F1P1M9, SAFB like transcription modulator, Gallus gallus

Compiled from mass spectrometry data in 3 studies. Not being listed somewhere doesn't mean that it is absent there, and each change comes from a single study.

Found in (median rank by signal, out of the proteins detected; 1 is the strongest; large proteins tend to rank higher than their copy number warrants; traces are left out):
- chondrogenic micromass culture	rank 1200 of 5900 (1 study)
- bursa of Fabricius (Gallus gallus with Reticuloendotheliosis virus)	rank 2000 of 5600 (1 study)

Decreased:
- day 6 vs day 1 of chondrogenic culture — chondrogenic micromass cultures from chicken embryonic limb bud chondroprogenitor cells — 2.4× (n=3)

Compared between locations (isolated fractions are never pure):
- migrasomes (collagen) vs cell body — Gallus gallus embryo cells — 3.3× lower (n=3)
- migrasomes (trypsin) vs cell body — Gallus gallus embryo cells — 3.5× lower (n=2)